## DUF2189 domain-containing protein (C29E4.15), Caenorhabditis elegans

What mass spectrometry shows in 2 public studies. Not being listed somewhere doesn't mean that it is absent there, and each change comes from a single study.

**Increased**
- ufd-3 mutant vs wild type — whole Caenorhabditis elegans worms — 1.8-fold (n=3)

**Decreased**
- UV-B (60 mJ/cm2, 6 h) vs mock treatment — whole L1 larvae of Caenorhabditis elegans (wild type N2) — 6.8-fold (n=5)
- UV-B (60 mJ/cm2, 6 h) vs mock treatment — whole L1 larvae of Caenorhabditis elegans lin-52(n771) mutants — 19-fold (n=5)